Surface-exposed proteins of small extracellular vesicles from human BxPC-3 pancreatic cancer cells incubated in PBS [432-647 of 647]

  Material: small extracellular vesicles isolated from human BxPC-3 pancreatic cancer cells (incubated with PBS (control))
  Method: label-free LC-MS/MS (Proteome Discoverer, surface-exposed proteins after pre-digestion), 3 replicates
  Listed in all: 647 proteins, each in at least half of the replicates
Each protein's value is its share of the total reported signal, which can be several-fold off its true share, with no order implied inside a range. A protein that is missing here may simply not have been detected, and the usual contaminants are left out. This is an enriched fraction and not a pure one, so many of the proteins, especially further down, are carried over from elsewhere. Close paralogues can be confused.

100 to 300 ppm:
gene	accession	protein name	annotated in
ACTN1	P12814	Alpha-actinin-1	cytoplasm and cytoskeleton
APEH	P13798	Acylamino-acid-releasing enzyme	cytoplasm
ATP6V1B2	P21281	V-type proton ATPase subunit B, brain isoform	apical cell membrane and melanosome
CORO1B	Q9BR76	Coronin-1B	cytoplasm and cytoskeleton
FERMT1	Q9BQL6	Fermitin family homolog 1	cytoplasm and cytoskeleton
GMPS	P49915	GMP synthase [glutamine-hydrolyzing]	cytoplasm and cytosol
GNAI3	P08754	Guanine nucleotide-binding protein G(i) subunit alpha-3	cytoplasm and cell membrane
KPNA2	P52292	Importin subunit alpha-1	cytoplasm and nucleus
KPNB1	Q14974	Importin subunit beta-1	cytoplasm and nucleus
PAFAH1B3	Q15102	Platelet-activating factor acetylhydrolase IB subunit alpha1	cytoplasm
PCBP1	Q15365	Poly(rC)-binding protein 1	nucleus and cytoplasm
PPIB	P23284	Peptidyl-prolyl cis-trans isomerase B	virion and endoplasmic reticulum
PPL	O60437	Periplakin	cell junction and desmosome
PSMB5	P28074	Proteasome subunit beta type-5	cytoplasm and nucleus
PVR	P15151	Poliovirus receptor	cell membrane and secreted
RAB5B	P61020	Ras-related protein Rab-5B	cell membrane and early endosome membrane
RNPS1	Q15287	RNA-binding protein with serine-rich domain 1	nucleus and cytoplasm
RPL17	P18621	Large ribosomal subunit protein uL22	cytoplasm
RPS5	P46782	Small ribosomal subunit protein uS7	cytoplasm and nucleus
RTN4	Q9NQC3	Reticulon-4	endoplasmic reticulum and cell membrane
SCAMP3	O14828	Secretory carrier-associated membrane protein 3	membrane
SET	Q01105	Protein SET	cytoplasm and cytosol
SF3B3	Q15393	Splicing factor 3B subunit 3	nucleus
SLC4A2	P04920	Anion exchange protein 2	apical cell membrane and basolateral cell membrane
SPTBN1	Q01082	Spectrin beta chain, non-erythrocytic 1	cytoplasm and cytoskeleton
STEAP3	Q658P3	Metalloreductase STEAP3	endosome membrane
STIP1	P31948	Stress-induced-phosphoprotein 1	cytoplasm and nucleus
STK26	Q9P289	Serine/threonine-protein kinase 26	cytoplasm and Golgi
STXBP3	O00186	Syntaxin-binding protein 3	cytoplasm and cytosol
TM9SF4	Q92544	Transmembrane 9 superfamily member 4	membrane and Golgi
TNFRSF10D	Q9UBN6	Tumor necrosis factor receptor superfamily member 10D	membrane
XPO7	Q9UIA9	Exportin-7	cytoplasm and nucleus

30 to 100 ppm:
symbol	protein id	name	annotated in
AARS1	P49588	Alanine--tRNA ligase, cytoplasmic	cytoplasm and nucleus
ABI1	Q8IZP0	Abl interactor 1	cytoplasm and nucleus
ACADVL	P49748	Very long-chain specific acyl-CoA dehydrogenase, mitochondrial	mitochondrion
ADAM9	Q13443	Disintegrin and metalloproteinase domain-containing protein 9	cell membrane and secreted
ADGRG1	Q9Y653	Adhesion G-protein coupled receptor G1	cell membrane and secreted
AHSA1	O95433	Activator of 90 kDa heat shock protein ATPase homolog 1	cytoplasm and cytosol
AIMP2	Q13155	Aminoacyl tRNA synthase complex-interacting multifunctional protein 2	cytoplasm and cytosol
ANTXR1	Q9H6X2	Anthrax toxin receptor 1	cell membrane and cell projection
ANXA3	P12429	Annexin A3	
ANXA7	P20073	Annexin A7	
APEX1	P27695	DNA repair nuclease/redox regulator APEX1	nucleus and nucleolus
APMAP	Q9HDC9	Adipocyte plasma membrane-associated protein	membrane
ARHGDIB	P52566	Rho GDP-dissociation inhibitor 2	cytoplasm and cytosol
ATP2B4	P23634	Plasma membrane calcium-transporting ATPase 4	cell membrane and cell projection
ATP6V0D1	P61421	V-type proton ATPase subunit d 1	membrane and lysosome
BMP1	P13497	Bone morphogenetic protein 1	Golgi and secreted
CALR	P27797	Calreticulin	endoplasmic reticulum and cytoplasm
CAP1	Q01518	Adenylyl cyclase-associated protein 1	cell membrane
CAPN2	P17655	Calpain-2 catalytic subunit	cytoplasm and cell membrane
CAPNS1	P04632	Calpain small subunit 1	cytoplasm and cell membrane
CAPZA1	P52907	F-actin-capping protein subunit alpha-1	cytoplasm and cytoskeleton
CASK	O14936	Peripheral plasma membrane protein CASK	nucleus and cytoplasm
CCPG1	Q9ULG6	Cell cycle progression protein 1	cytoplasmic granule membrane
CD2AP	Q9Y5K6	CD2-associated protein	cytoplasm and cytoskeleton
CDC37	Q16543	Hsp90 co-chaperone Cdc37	cytoplasm
CIB1	Q99828	Calcium and integrin-binding protein 1	membrane and cell membrane
CMPK1	P30085	UMP-CMP kinase	nucleus and cytoplasm
CNN2	Q99439	Calponin-2	
COMP	P49747	Cartilage oligomeric matrix protein	secreted and extracellular space
CRKL	P46109	Crk-like protein	
CTPS1	P17812	CTP synthase 1	cytoplasm and cytosol
CTSZ	Q9UBR2	Cathepsin Z	lysosome
CTTN	Q14247	Src substrate cortactin	cytoplasm and cytoskeleton
CYRIB	Q9NUQ9	CYFIP-related Rac1 interactor B	membrane and mitochondrion
DAAM1	Q9Y4D1	Disheveled-associated activator of morphogenesis 1	cytoplasm and cytoskeleton
DAGLB	Q8NCG7	Diacylglycerol lipase-beta	cell membrane
DDR1	Q08345	Epithelial discoidin domain-containing receptor 1	cell membrane and secreted
DDX3X	O00571	ATP-dependent RNA helicase DDX3X	cell membrane and nucleus
DIAPH1	O60610	Protein diaphanous homolog 1	cell membrane and cell projection
DKC1	O60832	H/ACA ribonucleoprotein complex subunit DKC1	nucleus and nucleolus
DNASE1L1	P49184	Deoxyribonuclease-1-like 1	endoplasmic reticulum
DPP3	Q9NY33	Dipeptidyl peptidase 3	cytoplasm and cytosol
EIF3F	O00303	Eukaryotic translation initiation factor 3 subunit F	cytoplasm
EIF3H	O15372	Eukaryotic translation initiation factor 3 subunit H	cytoplasm
EIF4E	P06730	Eukaryotic translation initiation factor 4E	cytoplasm and p-body
ERO1A	Q96HE7	ERO1-like protein alpha	endoplasmic reticulum and Golgi
FAT2	Q9NYQ8	Protocadherin Fat 2	cell membrane and cell junction
FLOT1	O75955	Flotillin-1	cell membrane and endosome
GART	P22102	Trifunctional purine biosynthetic protein adenosine-3	
GCLC	P48506	Glutamate--cysteine ligase catalytic subunit	
GDF15	Q99988	Growth/differentiation factor 15	secreted
GLA	P06280	Alpha-galactosidase A	lysosome
GNA11	P29992	Guanine nucleotide-binding protein subunit alpha-11	cell membrane and cytoplasm
GNAI1	P63096	Guanine nucleotide-binding protein G(i) subunit alpha-1	nucleus and cytoplasm
GNAI2	P04899	Guanine nucleotide-binding protein G(i) subunit alpha-2	cytoplasm and cytoskeleton
GOLM1	Q8NBJ4	Golgi membrane protein 1	Golgi
GSPT1	P15170	Eukaryotic peptide chain release factor GTP-binding subunit ERF3A	
GSR	P00390	Glutathione reductase, mitochondrial	mitochondrion and cytoplasm
HP1BP3	Q5SSJ5	Heterochromatin protein 1-binding protein 3	nucleus and chromosome
ISG15	P05161	Ubiquitin-like protein ISG15	cytoplasm and secreted
KHDRBS1	Q07666	KH domain-containing, RNA-binding, signal transduction-associated protein 1	nucleus and cytoplasm
KHSRP	Q92945	Far upstream element-binding protein 2	nucleus and cytoplasm
KIF23	Q02241	Kinesin-like protein KIF23	nucleus and cytoplasm
LAMC1	P11047	Laminin subunit gamma-1	secreted and extracellular space
LANCL1	O43813	Glutathione S-transferase LANCL1	cytoplasm and cell membrane
LAP3	P28838	Cytosol aminopeptidase	cytoplasm
LYN	P07948	Tyrosine-protein kinase Lyn	cell membrane and nucleus
LYPLA2	O95372	Acyl-protein thioesterase 2	cytoplasm
MDH1	P40925	Malate dehydrogenase, cytoplasmic	cytoplasm and cytosol
MEAK7	Q6P9B6	MTOR-associated protein MEAK7	membrane and cytoplasm
MTA2	O94776	Metastasis-associated protein MTA2	nucleus
NAPRT	Q6XQN6	Nicotinate phosphoribosyltransferase	cytoplasm and cytosol
NHSL3	Q9P206	NHS-like protein 3	
NUDC	Q9Y266	Nuclear migration protein nudC	cytoplasm and cytoskeleton
PABPC1	P11940	Polyadenylate-binding protein 1	cytoplasm and stress granule
PAICS	P22234	Bifunctional phosphoribosylaminoimidazole carboxylase/phosphoribosylaminoimidazole succinocarboxamide synthetase	
PARP1	P09874	Poly [ADP-ribose] polymerase 1	chromosome and nucleus
PDCD6	O75340	Programmed cell death protein 6	endoplasmic reticulum and cytoplasmic vesicle
PDLIM1	O00151	PDZ and LIM domain protein 1	cytoplasm and cytoskeleton
PICALM	Q13492	Phosphatidylinositol-binding clathrin assembly protein	cell membrane and membrane
PLCB3	Q01970	1-phosphatidylinositol 4,5-bisphosphate phosphodiesterase beta-3	cytoplasm and membrane
PLSCR3	Q9NRY6	Phospholipid scramblase 3	mitochondrion and nucleus
PLXNA2	O75051	Plexin-A2	cell membrane
PPA1	Q15181	Inorganic pyrophosphatase	cytoplasm
PPT1	P50897	Palmitoyl-protein thioesterase 1	lysosome and secreted
PRMT1	Q99873	Protein arginine N-methyltransferase 1	nucleus and nucleoplasm
PSMA5	P28066	Proteasome subunit alpha type-5	cytoplasm and nucleus
PSMC4	P43686	26S proteasome regulatory subunit 6B	cytoplasm and nucleus
PSME1	Q06323	Proteasome activator complex subunit 1	
PTPN23	Q9H3S7	Tyrosine-protein phosphatase non-receptor type 23	nucleus and cytoplasm
PTPRK	Q15262	Receptor-type tyrosine-protein phosphatase kappa	cell junction and adherens junction
PTTG1IP	P53801	Pituitary tumor-transforming gene 1 protein-interacting protein	membrane and cytoplasm
RAB1B	Q9H0U4	Ras-related protein Rab-1B	cytoplasm and membrane
RAB9A	P51151	Ras-related protein Rab-9A	cell membrane and endoplasmic reticulum
RANGAP1	P46060	Ran GTPase-activating protein 1	cytoplasm and nucleus
RBBP4	Q09028	Histone-binding protein RBBP4	nucleus and chromosome
RGS19	P49795	Regulator of G-protein signaling 19	membrane
RPL22	P35268	Large ribosomal subunit protein eL22	cytoplasm
SAP18	O00422	Histone deacetylase complex subunit SAP18	nucleus and cytoplasm
SAR1A	Q9NR31	Small COPII coat GTPase SAR1A	endoplasmic reticulum and Golgi
SBDS	Q9Y3A5	Ribosome maturation protein SBDS	cytoplasm and nucleus
SCAMP1	O15126	Secretory carrier-associated membrane protein 1	Golgi and recycling endosome membrane
SCRIB	Q14160	Protein scribble homolog	cell membrane and cell junction
SDCBP2	Q9H190	Syntenin-2	cytoplasm and nucleus
SDHA	P31040	Succinate dehydrogenase [ubiquinone] flavoprotein subunit, mitochondrial	mitochondrion
SEC16A	O15027	Protein transport protein Sec16A	endoplasmic reticulum and Golgi
SERBP1	Q8NC51	SERPINE1 mRNA-binding protein 1	cytoplasm and nucleus
SERPINB1	P30740	Leukocyte elastase inhibitor	secreted and cytoplasm
SERPINH1	P50454	Serpin H1	endoplasmic reticulum
SGTA	O43765	Small glutamine-rich tetratricopeptide repeat-containing protein alpha	cytoplasm and nucleus
SLC30A1	Q9Y6M5	Proton-coupled zinc antiporter SLC30A1	cell membrane and basolateral cell membrane
SLC39A14	Q15043	Metal cation symporter ZIP14	cell membrane and apical cell membrane
SMC4	Q9NTJ3	Structural maintenance of chromosomes protein 4	nucleus and cytoplasm
SNRPD2	P62316	Small nuclear ribonucleoprotein Sm D2	cytoplasm and cytosol
SNX1	Q13596	Sorting nexin-1	endosome membrane and Golgi
SNX12	Q9UMY4	Sorting nexin-12	membrane
SNX18	Q96RF0	Sorting nexin-18	endomembrane system and endosome membrane
SNX33	Q8WV41	Sorting nexin-33	cytoplasm and cytosol
SRP54	P61011	Signal recognition particle subunit SRP54	nucleus and cytoplasm
SRP68	Q9UHB9	Signal recognition particle subunit SRP68	cytoplasm and nucleus
SRP72	O76094	Signal recognition particle subunit SRP72	cytoplasm and endoplasmic reticulum
SRPX2	O60687	Sushi repeat-containing protein SRPX2	secreted and cytoplasm
SRRT	Q9BXP5	Serrate RNA effector molecule homolog	nucleus and nucleoplasm
STUB1	Q9UNE7	E3 ubiquitin-protein ligase CHIP	cytoplasm and nucleus
STXBP2	Q15833	Syntaxin-binding protein 2	
TFG	Q92734	Protein TFG	endoplasmic reticulum
TGOLN2	O43493	Trans-Golgi network integral membrane protein 2	cell membrane and Golgi
THBS1	P07996	Thrombospondin-1	secreted and cell surface
TMED10	P49755	Transmembrane emp24 domain-containing protein 10	endoplasmic reticulum and Golgi
TMX1	Q9H3N1	Thioredoxin-related transmembrane protein 1	endoplasmic reticulum and mitochondrion
TNPO1	Q92973	Transportin-1	cytoplasm and nucleus
TOLLIP	Q9H0E2	Toll-interacting protein	cytoplasm and endosome
TRIM25	Q14258	E3 ubiquitin/ISG15 ligase TRIM25	cytoplasm and stress granule
TRIM29	Q14134	Tripartite motif-containing protein 29	cytoplasm and lysosome
TRIP13	Q15645	Pachytene checkpoint protein 2 homolog	
TRPM4	Q8TD43	Transient receptor potential cation channel subfamily M member 4	cell membrane and endoplasmic reticulum
TTLL12	Q14166	Tubulin--tyrosine ligase-like protein 12	cytoplasm and midbody
UBA6	A0AVT1	Ubiquitin-like modifier-activating enzyme 6	
UBE2M	P61081	NEDD8-conjugating enzyme Ubc12	
UBE3A	Q05086	Ubiquitin-protein ligase E3A	cytoplasm and nucleus
USO1	O60763	General vesicular transport factor p115	cytoplasm and cytosol
USP5	P45974	Ubiquitin carboxyl-terminal hydrolase 5	cytoplasm and stress granule
USP8	P40818	Ubiquitin carboxyl-terminal hydrolase 8	cytoplasm and nucleus
VAMP7	P51809	Vesicle-associated membrane protein 7	cytoplasmic vesicle and secretory vesicle membrane
VARS1	P26640	Valine--tRNA ligase	
VASP	P50552	Vasodilator-stimulated phosphoprotein	cytoplasm and cytoskeleton
WARS1	P23381	Tryptophan--tRNA ligase, cytoplasmic	cytoplasm
XPO1	O14980	Exportin-1	cytoplasm and nucleus
YARS1	P54577	Tyrosine--tRNA ligase, cytoplasmic	cytoplasm and nucleus
YKT6	O15498	Synaptobrevin homolog YKT6	cytoplasm and cytosol

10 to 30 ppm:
gene	protein id	name	annotated in
AKR1B10	O60218	Aldo-keto reductase family 1 member B10	lysosome and secreted
ARAP1	Q96P48	Arf-GAP with Rho-GAP domain, ANK repeat and PH domain-containing protein 1	cytoplasm and Golgi
ARHGEF16	Q5VV41	Rho guanine nucleotide exchange factor 16	cytoplasm
ATP2B1	P20020	Plasma membrane calcium-transporting ATPase 1	cell membrane and basolateral cell membrane
BAG3	O95817	BAG family molecular chaperone regulator 3	nucleus and cytoplasm
CARS1	P49589	Cysteine--tRNA ligase, cytoplasmic	cytoplasm
CSDE1	O75534	Cold shock domain-containing protein E1	cytoplasm and stress granule
DNAJB1	P25685	DnaJ homolog subfamily B member 1	cytoplasm and nucleus
DNAJC13	O75165	DnaJ homolog subfamily C member 13	early endosome and early endosome membrane
DPP9	Q86TI2	Dipeptidyl peptidase 9	cytoplasm and cytosol
EIF3B	P55884	Eukaryotic translation initiation factor 3 subunit B	cytoplasm and stress granule
HSPD1	P10809	60 kDa heat shock protein, mitochondrial	mitochondrion
ILK	Q13418	Scaffold protein ILK	cell junction and focal adhesion
NIBAN1	Q9BZQ8	Protein Niban 1	cytoplasm and membrane
NSF	P46459	Vesicle-fusing ATPase	cytoplasm
NSUN2	Q08J23	RNA cytosine C(5)-methyltransferase NSUN2	nucleus and nucleolus
PDLIM5	Q96HC4	PDZ and LIM domain protein 5	postsynaptic density and presynapse
PSMA4	P25789	Proteasome subunit alpha type-4	cytoplasm and nucleus
RAB25	P57735	Ras-related protein Rab-25	cell membrane and cytoplasmic vesicle
RALB	P11234	Ras-related protein Ral-B	cell membrane and midbody
S100P	P25815	Protein S100-P	nucleus and cytoplasm
SH3GLB2	Q9NR46	Endophilin-B2	cytoplasm
SLC20A2	Q08357	Sodium-dependent phosphate transporter 2	cell membrane and apical cell membrane
SNX6	Q9UNH7	Sorting nexin-6	early endosome and early endosome membrane
STAM	Q92783	Signal transducing adapter molecule 1	cytoplasm and early endosome membrane
STAM2	O75886	Signal transducing adapter molecule 2	cytoplasm and early endosome membrane
SUPT16H	Q9Y5B9	FACT complex subunit SPT16	nucleus and chromosome
TMC6	Q7Z403	Transmembrane channel-like protein 6	endoplasmic reticulum and Golgi
TMED4	Q7Z7H5	Transmembrane emp24 domain-containing protein 4	endoplasmic reticulum
USP9X	Q93008	Ubiquitin carboxyl-terminal hydrolase 9X	cytoplasm and cytosol

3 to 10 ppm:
gene name	accession	description	annotated in
AK1	P00568	Adenylate kinase isoenzyme 1	cytoplasm
ARCN1	P48444	Coatomer subunit delta	cytoplasm and Golgi
DNAJB2	P25686	DnaJ homolog subfamily B member 2	cytoplasm and nucleus
NAE1	Q13564	NEDD8-activating enzyme E1 regulatory subunit	cell membrane